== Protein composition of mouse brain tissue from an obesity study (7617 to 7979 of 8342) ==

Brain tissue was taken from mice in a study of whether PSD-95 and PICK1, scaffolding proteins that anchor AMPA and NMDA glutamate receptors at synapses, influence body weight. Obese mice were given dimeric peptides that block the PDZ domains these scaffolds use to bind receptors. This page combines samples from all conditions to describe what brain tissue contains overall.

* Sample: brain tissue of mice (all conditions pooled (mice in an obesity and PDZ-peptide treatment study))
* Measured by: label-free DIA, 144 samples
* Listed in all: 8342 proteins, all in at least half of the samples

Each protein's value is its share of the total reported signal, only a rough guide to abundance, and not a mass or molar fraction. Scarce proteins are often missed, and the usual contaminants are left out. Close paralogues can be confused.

Ddx41 [Q91VN6]: 2 ppm, seen in 137 of 144; Kcnk12 [Q76M80]: 1.9 ppm, seen in 95 of 144; Sdk1 [Q3UH53]: 1.9 ppm, seen in 137 of 144; Ddx24 [Q9ESV0]: 1.9 ppm, seen in 141 of 144; Pex12 [Q8VC48]: 1.9 ppm, seen in 139 of 144; Fat2 [Q5F226]: 1.9 ppm, seen in 129 of 144; Paip2b [Q91W45]: 1.9 ppm, seen in 143 of 144; Soat1 [Q61263]: 1.9 ppm, seen in 143 of 144; Arnt2 [Q61324]: 1.9 ppm; Kynu [Q9CXF0]: 1.9 ppm, seen in 127 of 144; Card19 [Q9D1I2]: 1.9 ppm, seen in 122 of 144; Otof [Q9ESF1]: 1.9 ppm, seen in 138 of 144; Rbbp6 [P97868]: 1.9 ppm; Naa80 [Q9R123]: 1.9 ppm, seen in 114 of 144; Mrto4 [Q9D0I8]: 1.9 ppm, seen in 127 of 144; Hdac8 [Q8VH37]: 1.9 ppm; Tbc1d14 [Q8CGA2]: 1.9 ppm, seen in 139 of 144; Bcl11b [Q99PV8]: 1.9 ppm, seen in 99 of 144; Irak1 [B1AUW6]: 1.9 ppm, seen in 143 of 144; Tbr1 [Q64336]: 1.9 ppm, seen in 97 of 144; Otulinl [Q3TVP5]: 1.9 ppm, seen in 76 of 144; Fbxw2 [Q60584]: 1.9 ppm, seen in 138 of 144; Gsta1 [P13745]: 1.9 ppm, seen in 85 of 144.
Dpf3 [P58269]: 1.9 ppm, seen in 131 of 144; Sgf29 [Q9DA08]: 1.9 ppm, seen in 143 of 144; Stradb [Q8K4T3]: 1.9 ppm, seen in 143 of 144; Lrrk2 [Q5S006]: 1.9 ppm; Ercc2 [O08811]: 1.9 ppm, seen in 141 of 144; Mvb12a [Q78HU3]: 1.9 ppm, seen in 110 of 144; Mt3 [P28184]: 1.9 ppm, seen in 86 of 144; Arhgap24 [Q8C4V1]: 1.9 ppm, seen in 99 of 144; Ugcg [O88693]: 1.9 ppm, seen in 141 of 144; Ppp1r3d [A2AJW4]: 1.9 ppm, seen in 102 of 144; Akap11 [E9Q777]: 1.9 ppm; Tdp1 [Q8BJ37]: 1.9 ppm, seen in 124 of 144; Smdt1 [Q9DB10]: 1.9 ppm, seen in 133 of 144; Dvl3 [Q61062]: 1.9 ppm, seen in 141 of 144; Echdc2 [F6YTG0]: 1.9 ppm, seen in 141 of 144; Stxbp2 [Q64324]: 1.9 ppm, seen in 143 of 144; Zfp512b [B7ZCR6]: 1.9 ppm, seen in 113 of 144; Pank1 [Q8K4K6]: 1.9 ppm, seen in 143 of 144; Brpf1 [B2RRD7]: 1.9 ppm, seen in 120 of 144; Cgn [P59242]: 1.9 ppm, seen in 141 of 144; Caap1 [Q8VDY9]: 1.9 ppm, seen in 133 of 144; Ifitm3 [Q9CQW9]: 1.9 ppm, seen in 141 of 144; Paip2 [Q9D6V8]: 1.9 ppm, seen in 130 of 144.
Plek [Q9JHK5]: 1.9 ppm, seen in 140 of 144; Itpkc [Q7TS72]: 1.9 ppm, seen in 97 of 144; Fabp4 [P04117]: 1.9 ppm, seen in 103 of 144; Glce [Q9EPS3]: 1.9 ppm, seen in 125 of 144; Rif1 [Q6PR54]: 1.9 ppm, seen in 136 of 144; Wdr36 [Q3TA68]: 1.9 ppm; Ints9 [Q8K114]: 1.9 ppm, seen in 142 of 144; Mrgbp [Q9DAT2]: 1.9 ppm, seen in 123 of 144; Ubxn8 [Q9QZ49]: 1.8 ppm, seen in 132 of 144; Ctsc [P97821]: 1.8 ppm, seen in 136 of 144; Tbl3 [Q8C4J7]: 1.8 ppm, seen in 122 of 144; Fam221a [Q8C790]: 1.8 ppm, seen in 137 of 144; Msl1 [Q6PDM1]: 1.8 ppm; Lig3 [Q3UC82]: 1.8 ppm; Gpam [Q61586]: 1.8 ppm, seen in 141 of 144; Maf1 [Q9D0U6]: 1.8 ppm, seen in 112 of 144; Wipf1 [Q8K1I7]: 1.8 ppm, seen in 119 of 144; Map3k11 [Q80XI6]: 1.8 ppm, seen in 107 of 144; Med16 [Q6PGF3]: 1.8 ppm, seen in 126 of 144; Cwc22 [Q8C5N3]: 1.8 ppm, seen in 118 of 144; Gpx7 [Q99LJ6]: 1.8 ppm, seen in 129 of 144; Slc25a32 [Q8BMG8]: 1.8 ppm; Pagr1a [Q99L02]: 1.8 ppm, seen in 138 of 144.
Med24 [Q99K74]: 1.8 ppm, seen in 137 of 144; Aar2 [Q9D2V5]: 1.8 ppm, seen in 143 of 144; Polrmt [Q8BKF1]: 1.8 ppm, seen in 130 of 144; Noc4l [Q8BHY2]: 1.8 ppm, seen in 135 of 144; Timp3 [P39876]: 1.8 ppm, seen in 87 of 144; Igfn1 [Q3KNY0]: 1.8 ppm, seen in 118 of 144; Atf7ip [Q7TT18]: 1.8 ppm, seen in 90 of 144; Nrip3 [Q6GQT2]: 1.8 ppm; Dnmt3a [O88508]: 1.8 ppm, seen in 127 of 144; Tprn [A2AI08]: 1.8 ppm; Ppm1j [Q149T7]: 1.8 ppm, seen in 78 of 144; Tle3 [Q08122]: 1.8 ppm, seen in 141 of 144; Serpinb6b [F7B9A0]: 1.8 ppm, seen in 143 of 144; Oxtr [P97926]: 1.8 ppm, seen in 104 of 144; Fsip2 [A2ARZ3]: 1.8 ppm, seen in 73 of 144; Dennd4c [A6H8H2]: 1.8 ppm; Ighv1-76 [A0A0B4J1N0]: 1.8 ppm, seen in 77 of 144; Cmc2 [Q8K199]: 1.8 ppm, seen in 130 of 144; Tm7sf2 [Q71KT5]: 1.8 ppm, seen in 105 of 144; Dchs1 [E9PVD3]: 1.8 ppm; Gbp6 [A0A0G2JDV3]: 1.8 ppm, seen in 121 of 144; Smco3 [Q8BQM7]: 1.8 ppm, seen in 82 of 144; Q80WR5 (UPF0688 protein C1orf174 homolog): 1.8 ppm, seen in 135 of 144.
Fnip1 [Q68FD7]: 1.8 ppm, seen in 99 of 144; Crcp [O35427]: 1.8 ppm, seen in 98 of 144; Srbd1 [Q497V5]: 1.8 ppm, seen in 127 of 144; Stk11ip [Q3TAA7]: 1.8 ppm, seen in 137 of 144; Nmnat2 [Q8BNJ3]: 1.8 ppm, seen in 141 of 144; Lrrc75a [Q7TSF4]: 1.8 ppm, seen in 140 of 144; Lipt1 [Q8VCM4]: 1.8 ppm, seen in 143 of 144; Spns1 [Q8R0G7]: 1.8 ppm, seen in 143 of 144; Panx1 [Q9JIP4]: 1.8 ppm, seen in 124 of 144; Ralgapa2 [A3KGS3]: 1.8 ppm; Dtnbp1 [Q91WZ8]: 1.8 ppm, seen in 139 of 144; Myo16 [Q5DU14]: 1.8 ppm, seen in 108 of 144; Alkbh5 [Q3TSG4]: 1.8 ppm; Wapl [Q65Z40]: 1.8 ppm, seen in 141 of 144; Kctd17 [E0CYQ0]: 1.8 ppm, seen in 131 of 144; Atp10b [B1AWN4]: 1.8 ppm, seen in 134 of 144; Fchsd1 [Q6PFY1]: 1.8 ppm, seen in 129 of 144; Pcdhb7 [Q8CDY9]: 1.8 ppm, seen in 141 of 144; Rxrb [P28704]: 1.8 ppm, seen in 142 of 144; Mcf2 [A2AET8]: 1.8 ppm, seen in 119 of 144; Fbxw5 [Q9QXW2]: 1.8 ppm, seen in 107 of 144; Pik3cg [Q9JHG7]: 1.8 ppm, seen in 114 of 144; Fhod3 [Q76LL6]: 1.7 ppm, seen in 142 of 144.
Pnma8a [Q80VM8]: 1.7 ppm, seen in 97 of 144; Dennd6b [Q9D9V7]: 1.7 ppm, seen in 119 of 144; St8sia3 [Q64689]: 1.7 ppm; Ctdspl2 [Q8BG15]: 1.7 ppm, seen in 143 of 144; Nfat5 [Q9WV30]: 1.7 ppm; Rcor1 [Q8CFE3]: 1.7 ppm, seen in 137 of 144; Ap4b1 [Q9WV76]: 1.7 ppm, seen in 132 of 144; Elapor1 [A2AFS3]: 1.7 ppm, seen in 123 of 144; Skp2 [Q9Z0Z3]: 1.7 ppm, seen in 142 of 144; Dimt1 [Q9D0D4]: 1.7 ppm, seen in 139 of 144; Ccdc149 [F6V035]: 1.7 ppm, seen in 138 of 144; Uhrf2 [Q7TMI3]: 1.7 ppm, seen in 137 of 144; Tbc1d2b [Q3U0J8]: 1.7 ppm, seen in 138 of 144; Rnaseh2c [Q9CQ18]: 1.7 ppm, seen in 138 of 144; Ldb3 [Q9JKS4]: 1.7 ppm, seen in 142 of 144; Rbfox2 [Q8BP71]: 1.7 ppm, seen in 138 of 144; Gpbp1 [Q6NXH3]: 1.7 ppm, seen in 102 of 144; R3hcc1 [Q8BSI6]: 1.7 ppm; Neto1 [Q8R4I7]: 1.7 ppm, seen in 102 of 144; St3gal6 [Q8VIB3]: 1.7 ppm, seen in 110 of 144; Obi1 [Q8K2Y0]: 1.7 ppm, seen in 104 of 144; Psmg3 [Q9CZH3]: 1.7 ppm, seen in 138 of 144; Abl1 [P00520]: 1.7 ppm, seen in 143 of 144.
Ankfn1 [A0A571BF63]: 1.7 ppm, seen in 108 of 144; C8a [Q8K182]: 1.7 ppm, seen in 110 of 144; Rnaseh2b [Q80ZV0]: 1.7 ppm, seen in 137 of 144; Prkch [P23298]: 1.7 ppm, seen in 111 of 144; Slc12a4 [Q9JIS8]: 1.7 ppm; Pip5k1b [P70181]: 1.7 ppm, seen in 141 of 144; Nlk [O54949]: 1.7 ppm, seen in 86 of 144; Trim35 [Q8C006]: 1.7 ppm, seen in 100 of 144; Josd1 [Q9DBJ6]: 1.7 ppm, seen in 121 of 144; Dnaaf9 [Q7TT23]: 1.7 ppm, seen in 139 of 144; Nol11 [Q8BJW5]: 1.7 ppm, seen in 126 of 144; Igsf3 [Q6ZQA6]: 1.7 ppm, seen in 142 of 144; Prr18 [Q6PAN7]: 1.7 ppm, seen in 124 of 144; Cd5l [Q9QWK4]: 1.7 ppm, seen in 87 of 144; Tmem117 [Q8BH18]: 1.7 ppm, seen in 143 of 144; Fstl1 [Q62356]: 1.7 ppm, seen in 140 of 144; Eng [Q63961]: 1.7 ppm, seen in 104 of 144; Mindy3 [Q9CV28]: 1.7 ppm, seen in 142 of 144; Fhod1 [Q6P9Q4]: 1.7 ppm, seen in 136 of 144; Mcc [G3UW40]: 1.7 ppm; Tdp2 [Q9JJX7]: 1.7 ppm, seen in 142 of 144; Mphosph10 [Q810V0]: 1.7 ppm, seen in 139 of 144; Virma [A2AIV2]: 1.7 ppm, seen in 143 of 144.
Chadl [E9Q7T7]: 1.7 ppm, seen in 140 of 144; Kctd2 [A2A9V9]: 1.7 ppm, seen in 140 of 144; Taf6l [Q8R2K4]: 1.7 ppm, seen in 111 of 144; Colec12 [Q8K4Q8]: 1.7 ppm, seen in 126 of 144; Eral1 [Q9CZU4]: 1.7 ppm, seen in 113 of 144; Mtmr10 [Q7TPM9]: 1.7 ppm; Acacb [E9Q4Z2]: 1.7 ppm, seen in 138 of 144; Kat8 [Q9D1P2]: 1.7 ppm, seen in 125 of 144; Zmiz2 [Q8CIE2]: 1.7 ppm, seen in 108 of 144; Chuk [Q60680]: 1.7 ppm, seen in 134 of 144; Plppr5 [Q8BJ52]: 1.7 ppm, seen in 105 of 144; Cnn1 [Q08091]: 1.7 ppm, seen in 110 of 144; Stx2 [Q3TJ55]: 1.7 ppm; Tp53bp2 [Q8CG79]: 1.7 ppm; Ptgis [O35074]: 1.7 ppm, seen in 121 of 144; 2810408A11Rik [B1AR39]: 1.7 ppm, seen in 72 of 144; Pdzd2 [E9Q1M1]: 1.6 ppm, seen in 132 of 144; Kcnj12 [P52187]: 1.6 ppm, seen in 113 of 144; Tnks [Q6PFX9]: 1.6 ppm, seen in 143 of 144; Utp18 [Q5SSI6]: 1.6 ppm, seen in 134 of 144; Igkv1-135 [A0A0B4J1H7]: 1.6 ppm, seen in 107 of 144; Dnaaf10 [Q8BGF3]: 1.6 ppm, seen in 100 of 144; Rfc3 [Q8R323]: 1.6 ppm, seen in 139 of 144.
Nuak1 [Q641K5]: 1.6 ppm, seen in 104 of 144; Myom2 [Q14BI5]: 1.6 ppm, seen in 73 of 144; Zfyve28 [Q6ZPK7]: 1.6 ppm, seen in 94 of 144; Aarsd1 [Q3THG9]: 1.6 ppm, seen in 135 of 144; Rsph3a [Q3UFY4]: 1.6 ppm, seen in 112 of 144; Riox2 [Q8CD15]: 1.6 ppm, seen in 133 of 144; Ghdc [Q99J23]: 1.6 ppm, seen in 140 of 144; Dcdc2 [Q5DU00]: 1.6 ppm, seen in 124 of 144; Spata31g1 [Q3V0E1]: 1.6 ppm, seen in 116 of 144; Col4a6 [B1AVK5]: 1.6 ppm, seen in 96 of 144; Ormdl1 [Q921I0]: 1.6 ppm, seen in 142 of 144; Mustn1 [Q99JI1]: 1.6 ppm, seen in 129 of 144; Vezf1 [Q5SXC4]: 1.6 ppm, seen in 141 of 144; Imp3 [Q921Y2]: 1.6 ppm, seen in 137 of 144; Znf771 [Q8BJ90]: 1.6 ppm, seen in 116 of 144; Pnpla2 [Q8BJ56]: 1.6 ppm, seen in 114 of 144; Nos3 [P70313]: 1.6 ppm, seen in 122 of 144; Rc3h2 [P0C090]: 1.6 ppm, seen in 143 of 144; Znf365 [Q8BG89]: 1.6 ppm, seen in 104 of 144; Trim62 [Q80V85]: 1.6 ppm, seen in 91 of 144; Ap4e1 [Q80V94]: 1.6 ppm, seen in 141 of 144; Serpina6 [Q06770]: 1.6 ppm, seen in 143 of 144; St7 [Q99M96]: 1.6 ppm, seen in 123 of 144.
Dgkk [F6UUZ3]: 1.6 ppm, seen in 90 of 144; Ddx25 [Q9QY15]: 1.6 ppm, seen in 141 of 144; Mcm2 [P97310]: 1.6 ppm, seen in 105 of 144; Pou2f1 [P25425]: 1.6 ppm, seen in 143 of 144; Dnajc28 [Q8VCE1]: 1.6 ppm; Grin3a [A2AIR5]: 1.6 ppm, seen in 135 of 144; Slc4a5 [E9Q3M5]: 1.6 ppm, seen in 98 of 144; Spg11 [Q3UHA3]: 1.6 ppm, seen in 141 of 144; Adam5 [Q3TTE0]: 1.6 ppm, seen in 103 of 144; Echdc3 [Q9D7J9]: 1.6 ppm, seen in 133 of 144; Ifit1 [Q64282]: 1.6 ppm, seen in 84 of 144; Cgnl1 [Q6AW69]: 1.6 ppm, seen in 133 of 144; Heatr1 [G3X9B1]: 1.6 ppm, seen in 143 of 144; Igbp1b [Q9QZ29]: 1.6 ppm, seen in 74 of 144; Gatad2a [Q8CHY6]: 1.6 ppm, seen in 133 of 144; Csf1r [P09581]: 1.6 ppm, seen in 136 of 144; Ctdspl [P58465]: 1.6 ppm, seen in 132 of 144; Lpin1 [Q91ZP3]: 1.6 ppm, seen in 141 of 144; Ep300 [B2RWS6]: 1.6 ppm, seen in 119 of 144; Antxr1 [Q9CZ52]: 1.6 ppm, seen in 142 of 144; Dlk1 [Q09163]: 1.6 ppm, seen in 88 of 144; Pcnx3 [Q8VI59]: 1.6 ppm, seen in 143 of 144; Odf2 [A3KGV1]: 1.6 ppm, seen in 136 of 144.
Gpr101 [Q80T62]: 1.6 ppm, seen in 95 of 144; Itga5 [P11688]: 1.6 ppm, seen in 125 of 144; Pik3c2b [E9QAN8]: 1.6 ppm, seen in 138 of 144; Alkbh3 [Q8K1E6]: 1.6 ppm, seen in 118 of 144; Saa4 [P31532]: 1.6 ppm, seen in 88 of 144; Znf830 [Q8R1N0]: 1.6 ppm, seen in 140 of 144; Utp15 [Q8C7V3]: 1.6 ppm; Gpsm3 [Q3U1Z5]: 1.6 ppm, seen in 125 of 144; Zfp37 [P17141]: 1.6 ppm, seen in 130 of 144; Hmgxb4 [Q80Y32]: 1.5 ppm, seen in 141 of 144; Pkd2 [O35245]: 1.5 ppm, seen in 115 of 144; Csmd1 [Q923L3]: 1.5 ppm, seen in 137 of 144; Gvin1 [Q80SU7]: 1.5 ppm, seen in 114 of 144; Vav1 [P27870]: 1.5 ppm, seen in 83 of 144; Dok7 [Q18PE0]: 1.5 ppm, seen in 136 of 144; Rigi [Q6Q899]: 1.5 ppm; Bcar3 [Q9QZK2]: 1.5 ppm, seen in 98 of 144; Bpifa2 [P07743]: 1.5 ppm, seen in 83 of 144; Fgf14 [P70379]: 1.5 ppm, seen in 90 of 144; Dclk3 [Q8BWQ5]: 1.5 ppm, seen in 109 of 144; B3gnt8 [Q8R3I9]: 1.5 ppm, seen in 98 of 144; Gpr155 [A2AWR3]: 1.5 ppm, seen in 137 of 144; Exoc3l4 [Q6DIA2]: 1.5 ppm, seen in 122 of 144.
Cd180 [Q62192]: 1.5 ppm, seen in 142 of 144; Dbil5 [O09035]: 1.5 ppm, seen in 97 of 144; Rimkla [Q6PFX8]: 1.5 ppm, seen in 89 of 144; Tmem242 [Q8VCR3]: 1.5 ppm, seen in 134 of 144; Nprl2 [Q9WUE4]: 1.5 ppm, seen in 100 of 144; Ascc2 [Q91WR3]: 1.5 ppm, seen in 140 of 144; A2m [Q6GQT1]: 1.5 ppm, seen in 113 of 144; Rsf1 [E9PWW9]: 1.5 ppm; Trex1 [Q91XB0]: 1.5 ppm, seen in 125 of 144; Cdr2 [P97817]: 1.5 ppm, seen in 141 of 144; Utp14a [Q640M1]: 1.5 ppm; Acap3 [Q6NXL5]: 1.5 ppm, seen in 143 of 144; Ccnt2 [Q7TQK0]: 1.5 ppm, seen in 124 of 144; Kcnmb4 [Q9JIN6]: 1.5 ppm, seen in 102 of 144; Foxo3 [Q9WVH4]: 1.5 ppm, seen in 140 of 144; Fzd3 [Q61086]: 1.5 ppm, seen in 139 of 144; Dgcr8 [Q9EQM6]: 1.5 ppm, seen in 113 of 144; Svil [Q8K4L3]: 1.5 ppm, seen in 142 of 144; Mllt1 [Q9ERL0]: 1.5 ppm, seen in 88 of 144; Kcnj4 [P52189]: 1.5 ppm, seen in 112 of 144; Helz [Q6DFV5]: 1.5 ppm, seen in 108 of 144; Gtf2e1 [Q9D0D5]: 1.5 ppm; Chd8 [Q09XV5]: 1.5 ppm.
Thap11 [Q9JJD0]: 1.5 ppm, seen in 129 of 144; Iftap [Q9CQI4]: 1.5 ppm, seen in 137 of 144; Tsr1 [Q5SWD9]: 1.5 ppm, seen in 128 of 144; Arid2 [E9Q7E2]: 1.5 ppm, seen in 143 of 144; Armcx1 [Q9CX83]: 1.5 ppm, seen in 112 of 144; Adora2a [Q60613]: 1.5 ppm, seen in 76 of 144; Med8 [Q9D7W5]: 1.5 ppm, seen in 127 of 144; Rrn3 [B2RS91]: 1.5 ppm, seen in 142 of 144; Atg14 [Q8CDJ3]: 1.5 ppm, seen in 135 of 144; Taf4 [A0A2I3BPN6]: 1.4 ppm, seen in 133 of 144; Zfp612 [A0A1D5RMC2]: 1.4 ppm, seen in 106 of 144; Pde6a [P27664]: 1.4 ppm, seen in 101 of 144; Ngdn [Q9DB96]: 1.4 ppm, seen in 130 of 144; Med14 [A2ABV5]: 1.4 ppm, seen in 100 of 144; Cep120 [Q7TSG1]: 1.4 ppm, seen in 108 of 144; N4bp3 [Q8C7U1]: 1.4 ppm, seen in 137 of 144; Gm5431 [A6PWD6]: 1.4 ppm, seen in 106 of 144; Nip7 [Q9CXK8]: 1.4 ppm, seen in 101 of 144; Prag1 [Q571I4]: 1.4 ppm, seen in 131 of 144; Zhx1 [P70121]: 1.4 ppm, seen in 128 of 144; Kat6a [Q8BZ21]: 1.4 ppm, seen in 98 of 144; Mfsd3 [Q5U419]: 1.4 ppm, seen in 130 of 144; Urb1 [Q571H0]: 1.4 ppm, seen in 139 of 144.
Ttc8 [Q8VD72]: 1.4 ppm, seen in 140 of 144; Dkk3 [Q9QUN9]: 1.4 ppm, seen in 126 of 144; Arel1 [Q8CHG5]: 1.4 ppm, seen in 123 of 144; Ttc21b [Q0HA38]: 1.4 ppm, seen in 106 of 144; Dera [Q91YP3]: 1.4 ppm, seen in 89 of 144; Stag2 [O35638]: 1.4 ppm; Adgrf5 [G5E8Q8]: 1.4 ppm, seen in 73 of 144; Gle1 [Q8R322]: 1.4 ppm, seen in 132 of 144; Utp6 [Q8VCY6]: 1.4 ppm, seen in 134 of 144; Pdia5 [Q921X9]: 1.4 ppm, seen in 91 of 144; Prr12 [E9PYL2]: 1.4 ppm; Pkib [F7D7A9]: 1.4 ppm, seen in 90 of 144; Serpinb8 [O08800]: 1.4 ppm, seen in 83 of 144; Rpain [Q9CWY9]: 1.4 ppm, seen in 126 of 144; Ddx27 [Q921N6]: 1.4 ppm, seen in 127 of 144; Acvr1 [P37172]: 1.4 ppm, seen in 114 of 144; Sec14l3 [Q5SQ27]: 1.4 ppm, seen in 75 of 144; Fam118a [Q91YN1]: 1.4 ppm, seen in 111 of 144; Lrrc24 [Q8BHA1]: 1.4 ppm, seen in 134 of 144; Phip [F8VQ93]: 1.4 ppm; Nsun6 [Q7TS68]: 1.4 ppm, seen in 142 of 144; Mef2c [Q8CFN5]: 1.4 ppm, seen in 89 of 144; Rpp40 [Q8R1F9]: 1.4 ppm, seen in 124 of 144.
Icam2 [P35330]: 1.4 ppm, seen in 100 of 144; Arid4a [F8VPQ2]: 1.4 ppm, seen in 88 of 144; Arl14ep [Q8BIX3]: 1.4 ppm, seen in 107 of 144; Polr3e [Q9CZT4]: 1.4 ppm, seen in 141 of 144; Islr [Q6GU68]: 1.4 ppm, seen in 98 of 144; Ifi35 [Q9D8C4]: 1.4 ppm, seen in 82 of 144; Tut1 [Q8R3F9]: 1.4 ppm, seen in 133 of 144; Ecd [Q9CS74]: 1.4 ppm, seen in 141 of 144; Srd5a3 [Q9WUP4]: 1.4 ppm, seen in 141 of 144; Alg3 [Q8K2A8]: 1.4 ppm; Mov10 [P23249]: 1.4 ppm, seen in 105 of 144; Tcp11l2 [Q8K1H7]: 1.4 ppm, seen in 83 of 144; Ddx19b [Q8R3C7]: 1.4 ppm, seen in 143 of 144; Rpusd3 [Q14AI6]: 1.4 ppm, seen in 142 of 144; Rerg [Q8R367]: 1.4 ppm, seen in 112 of 144; Tab2 [Q99K90]: 1.3 ppm, seen in 82 of 144; Cbx8 [Q9QXV1]: 1.3 ppm, seen in 140 of 144; Bst2 [Q8R2Q8]: 1.3 ppm, seen in 84 of 144; Lrp4 [Q8VI56]: 1.3 ppm, seen in 135 of 144; Mphosph8 [Q3TYA6]: 1.3 ppm, seen in 142 of 144; Nt5dc2 [A0A2I3BR81]: 1.3 ppm, seen in 85 of 144; Rnd3 [P61588]: 1.3 ppm, seen in 127 of 144; Flcn [Q8QZS3]: 1.3 ppm.
Kmt2a [P55200]: 1.3 ppm, seen in 143 of 144; Sox10 [Q04888]: 1.3 ppm, seen in 138 of 144; Snx8 [Q8CFD4]: 1.3 ppm; Rbm12b1 [Q80YR9]: 1.3 ppm, seen in 142 of 144; Nsd2 [Q8BVE8]: 1.3 ppm, seen in 104 of 144; Dusp12 [Q9D0T2]: 1.3 ppm, seen in 136 of 144; Dyrk1b [Q9Z188]: 1.3 ppm, seen in 111 of 144; Mier1 [Q5UAK0]: 1.3 ppm, seen in 118 of 144; Mbl2 [P41317]: 1.3 ppm, seen in 109 of 144; Trim12c [D3Z3L3]: 1.3 ppm, seen in 124 of 144; Sema4c [Q64151]: 1.3 ppm, seen in 143 of 144; Znf281 [Q99LI5]: 1.3 ppm, seen in 108 of 144; Fcgr1 [P26151]: 1.3 ppm, seen in 130 of 144; Megf10 [Q6DIB5]: 1.3 ppm; Bmp3 [A0A0G2JEU2]: 1.3 ppm, seen in 83 of 144; Polg [P54099]: 1.3 ppm, seen in 132 of 144; Tmem59 [Q9QY73]: 1.3 ppm, seen in 134 of 144; Kmt2d [Q6PDK2]: 1.3 ppm, seen in 143 of 144.